## Tcn2 (Transcobalamin-2) in Rattus norvegicus [Q9R0D6]

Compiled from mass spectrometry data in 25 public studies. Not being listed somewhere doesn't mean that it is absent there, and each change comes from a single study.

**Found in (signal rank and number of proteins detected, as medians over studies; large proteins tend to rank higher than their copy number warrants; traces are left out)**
  saliva  no. 45 of 360 (1 study)
  cerebrospinal fluid  no. 310 of 730 (2 studies, 150 to 470)
  submandibular gland  no. 920 of 4700 (1 study)
  cultured neuronal cells  no. 1300 of 6300 (1 study)
  INS-1E cells  no. 2600 of 10000 (1 study)
  neurointermediate lobe of pituitary  no. 2900 of 7400 (2 studies, 2100 to 3800)
  lung  no. 3100 of 7600 (2 studies, 2900 to 3200)
  kidney  no. 2800 of 6200 (4 studies, 1700 to 4000)
  heart  no. 3600 of 6700 (1 study)
  INS-1 cells  no. 3400 of 5000 (1 study)
  glomerulus  no. 3800 of 6200 (1 study)
  kidney tubules  no. 3800 of 5900 (1 study)
  left atrium  no. 3700 of 5600 (1 study)
  bone marrow mesenchymal stromal cells  no. 4300 of 7300 (1 study)
  right atrium  no. 3800 of 5700 (1 study)
  hippocampus  no. 3900 of 5600 (1 study)
  spinal cord  no. 4700 of 7100 (1 study)

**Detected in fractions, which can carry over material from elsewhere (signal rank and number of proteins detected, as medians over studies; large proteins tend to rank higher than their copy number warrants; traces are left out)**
  cultured neuronal cells, culture medium  no. 47 of 2900 (1 study)
  neonatal ventricular myocytes, culture medium  no. 74 of 620 (1 study)
  C6 cells, culture medium  no. 110 of 630 (1 study)
  PC12 cells, culture medium  no. 240 of 1600 (2 studies, 200 to 270)
  INS-1E cells, membranes  no. 1400 of 9300 (1 study)
  INS-1E cells, nucleus  no. 2100 of 9300 (1 study)

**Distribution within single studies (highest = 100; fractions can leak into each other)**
  fractions of INS-1E cells: membranes 100, nucleus 72, whole 49, cytoplasm 10

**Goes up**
  NHE6 knockout vs wild type — hippocampus of young (1.5-month-old) male rats — 1.4x (n=7)
  3 h after oleic acid vs before treatment — lung tissue of rats — 3.6x (n=3)
  6 h after oleic acid vs before treatment — lung tissue of rats — 2.6x (n=3)

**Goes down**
  100 µM proprotein convertase inhibitor vs DMSO — serum-free culture medium of rat C6 glioma cells — 2.1x (n=3)
  150 µM proprotein convertase inhibitor vs DMSO — serum-free culture medium of rat C6 glioma cells — 2.7x (n=3)

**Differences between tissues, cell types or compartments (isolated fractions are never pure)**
  cytoplasm vs total lysate — Rattus norvegicus INS-1E cells — 6.2x lower (n=3)
  membrane fraction vs total lysate — Rattus norvegicus INS-1E cells — 1.6x higher (n=3)
  lung vs kidney — Rattus norvegicus — 1.6x lower (n=4)